**Klebsiella pneumoniae lptE – LPS-assembly lipoprotein LptE [A0A0H3GJZ1]**

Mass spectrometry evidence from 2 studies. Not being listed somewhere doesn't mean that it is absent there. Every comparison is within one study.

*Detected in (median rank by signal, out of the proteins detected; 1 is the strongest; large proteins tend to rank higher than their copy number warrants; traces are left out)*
  cultured cells | #720 of 1900 (2 studies, 470 to 960)

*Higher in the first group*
  oxaborole-resistant mutant 2 vs wild type, in Klebsiella pneumoniae cultured in LB medium to early stationary phase: 2.4× (n=4)
  oxaborole-resistant mutant 5 vs wild type, in Klebsiella pneumoniae cultured in LB medium to early stationary phase: 4.5× (n=4)